**Dynamin-like GTPase OPA1, mitochondrial (Opa1), Rattus norvegicus**

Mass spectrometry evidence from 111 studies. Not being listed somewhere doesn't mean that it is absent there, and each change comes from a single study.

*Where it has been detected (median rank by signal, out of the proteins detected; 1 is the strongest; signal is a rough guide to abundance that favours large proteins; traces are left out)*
lateral septum [no. 95 of 3800 (1 study)]
frontal cortex [no. 140 of 5800 (2 studies, 130 to 140)]
R28 cells [no. 120 of 4200 (1 study)]
neurointermediate lobe of pituitary [no. 170 of 7400 (2 studies, 160 to 190)]
medial prefrontal cortex [no. 160 of 4500 (1 study)]
left ventricle [no. 200 of 5400 (1 study)]
right ventricle [no. 220 of 3200 (2 studies, 210 to 220)]
left atrium [no. 340 of 5600 (1 study)]
medial amygdala [no. 310 of 4500 (1 study)]
right atrium [no. 360 of 5700 (1 study)]
heart ventricle [no. 230 of 2100 (1 study)]
hippocampus [no. 350 of 4200 (10 studies, middle half 210 to 400)]
cardiomyocyte-neuron co-culture [no. 280 of 2500 (1 study)]
neocortex [no. 330 of 3300 (1 study)]
INS-1 832/13 cells [no. 430 of 3200 (1 study)]
heart [no. 360 of 2100 (13 studies, middle half 240 to 490)]
cardiomyocytes [no. 490 of 3500 (4 studies, 280 to 1100)]
nucleus accumbens [no. 640 of 5900 (2 studies, 270 to 1000)]
heart left ventricle [no. 470 of 3100 (4 studies, 140 to 540)]
INS-1 cells [no. 610 of 5000 (1 study)]
brain [no. 520 of 3200 (9 studies, middle half 310 to 670)]
spinal dorsal horn [no. 390 of 1700 (1 study)]
RCS cells [no. 570 of 3400 (1 study)]
cortical neurons [no. 570 of 3300 (2 studies, 360 to 770)]
kidney tubules [no. 830 of 5900 (1 study)]
glomerulus [no. 920 of 6200 (1 study)]
primitive heart tube [no. 980 of 7100 (1 study)]
atrial cardiomyocytes [no. 820 of 4400 (1 study)]
cerebral cortex [no. 830 of 3900 (1 study)]
cerebellum molecular layer [no. 980 of 5100 (1 study)]
visual cortex [no. 610 of 1900 (1 study)]
INS-1E cells [no. 1200 of 6300 (2 studies, 630 to 1700)]
spinal cord [no. 1100 of 5500 (4 studies, 720 to 1900)]
cerebellar white matter [no. 1100 of 4900 (1 study)]
NR8383 cells [no. 980 of 3700 (2 studies, 800 to 1200)]
prostate [no. 1000 of 3900 (1 study)]
heart primordium [no. 1400 of 7200 (1 study)]
kidney [no. 1100 of 4000 (6 studies, 820 to 1900)]
plantaris muscle [no. 580 of 1100 (1 study)]
cardiac fibroblasts [no. 940 of 2800 (1 study)]
liver [no. 1000 of 3300 (13 studies, middle half 880 to 1300)]
Sertoli cells [no. 1200 of 4400 (1 study)]
liver microtissues [no. 570 of 880 (1 study)]
trigeminal ganglion [no. 1400 of 4800 (1 study)]
cultured neuronal cells [no. 1700 of 6300 (1 study)]
spermatids [no. 1400 of 4200 (1 study)]
muscle [no. 810 of 1400 (1 study)]
ependymal cells [no. 750 of 1100 (1 study)]
NR8383 macrophages [no. 800 of 1300 (1 study)]
spermatocytes [no. 1500 of 4300 (1 study)]
bone marrow mesenchymal stromal cells [no. 2000 of 7300 (1 study)]
C6 cells [no. 860 of 1300 (1 study)]
blood [no. 880 of 1400 (1 study)]
spleen [no. 1300 of 2600 (1 study)]
skeletal muscle [no. 1400 of 2600 (2 studies, 770 to 2100)]
testis [no. 1500 of 2900 (3 studies, 1300 to 3100)]
primary hepatocytes [no. 1300 of 2200 (1 study)]
oligodendrocyte precursor cells [no. 1700 of 3400 (1 study)]
colon [no. 1200 of 1800 (1 study)]
astrocytes [no. 1800 of 3700 (1 study)]
submandibular gland [no. 2100 of 4700 (1 study)]
ovary [no. 1600 of 2400 (1 study)]
thymus [no. 2100 of 3800 (1 study)]
PC12 cells [no. 2100 of 3600 (1 study)]
lung [no. 2500 of 5100 (3 studies, 1400 to 3000)]

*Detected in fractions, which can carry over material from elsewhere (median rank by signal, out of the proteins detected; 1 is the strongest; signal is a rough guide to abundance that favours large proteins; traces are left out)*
frontal cortex, synaptosomes [no. 73 of 6700 (1 study)]
prefrontal cortex, synaptosomes [no. 46 of 1800 (1 study)]
right ventricle, mitochondria [no. 93 of 2500 (1 study)]
cultured neurons, membranes [no. 110 of 2300 (1 study)]
hippocampus, synaptoneurosomes [no. 150 of 3800 (1 study)]
hippocampus, synaptosomes [no. 120 of 2100 (1 study)]
heart, mitochondria [no. 80 of 790 (1 study)]
L6 myoblasts, membranes [no. 280 of 6200 (1 study)]
striatum, membranes [no. 260 of 2400 (1 study)]
INS-1E cells, membranes [no. 720 of 9300 (1 study)]
kidney, mitochondria [no. 220 of 810 (1 study)]
liver, microsomes [no. 1500 of 5400 (1 study)]
INS-1E cells, nucleus [no. 2300 of 9300 (1 study)]

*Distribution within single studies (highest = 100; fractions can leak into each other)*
left ventricle 100, right ventricle 95, left atrium 38, right atrium 32
heart 100, brain 93, kidney 42, skeletal muscle 35, down to lung 12
kidney 100, skeletal muscle 62, lung 56, testis 45
fractions of INS-1E cells: membranes 100, whole 36, nucleus 26

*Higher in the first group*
angiotumoroid (tumor cells plus microvascular fragments) vs microvascular fragment spheroid, in angiotumoroids of primary rat breast tumor cells co-cultured with adipose-derived microvascular fragments in low-attachment culture vs spheroids of rat adipose-derived microvascular fragments grown in low-attachment culture: 1.5x (n=4)
3 days of differentiation vs undifferentiated myoblasts, in membrane-enriched fraction of rat L6 myoblast cell line differentiated into myotubes: 1.4x (n=3)
7-day myotubes vs undifferentiated myoblasts, in membrane-enriched fraction of rat L6 myoblast cell line differentiated into myotubes: 1.5x (n=3)

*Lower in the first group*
Tbx18 transduction vs GFP transduction, in neonatal rat ventricular myocytes in culture: 1.6x (n=5)

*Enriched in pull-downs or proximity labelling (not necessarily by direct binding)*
vinculin pull-down vs IgG control, in immunoprecipitates from cultured rat cardiomyocytes: quantified only in Vinculin IP (n=3)

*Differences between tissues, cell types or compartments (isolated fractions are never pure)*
brain vs liver, in Rattus norvegicus: 1.9x higher (n=3)
cardiac fibroblasts vs cardiomyocytes, in Rattus norvegicus: 1.9x lower (n=3)
membrane fraction vs total lysate, in Rattus norvegicus INS-1E cells: 2.2x higher (n=3)
kidney vs lung, in Rattus norvegicus: 3.9x higher (n=8, technical repeats)
left atrium vs left ventricle, in heart tissue of rats: 2.6x lower (n=3)
liver vs brain, in Rattus norvegicus: 3x lower (n=8, technical repeats)
lung vs kidney, in Rattus norvegicus: 1.9x lower (n=4)
skeletal muscle vs liver, both fresh frozen, in Rattus norvegicus: 1.9x higher (n=4)
right atrium vs right ventricle, in heart tissue of rats: 2.7x lower (n=3)
skeletal muscle vs heart, in Rattus norvegicus: 2.4x lower (n=8, technical repeats)
testis vs kidney, in Rattus norvegicus: 2.2x lower (n=4)